**Os02g0623500 (Lysine--tRNA ligase) in Oryza sativa [Q6K1T2]**

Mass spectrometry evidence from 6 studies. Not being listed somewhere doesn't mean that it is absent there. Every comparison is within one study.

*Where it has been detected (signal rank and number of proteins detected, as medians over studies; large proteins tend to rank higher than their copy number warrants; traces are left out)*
  seedling — rank 2100 of 4200 (1 study)
  shoot (Oryza sativa with Rhizoctonia solani) — rank 2600 of 4300 (1 study)
  shoot — rank 2700 of 4300 (1 study)
  leaf — rank 4200 of 7700 (4 studies, 640 to 5200)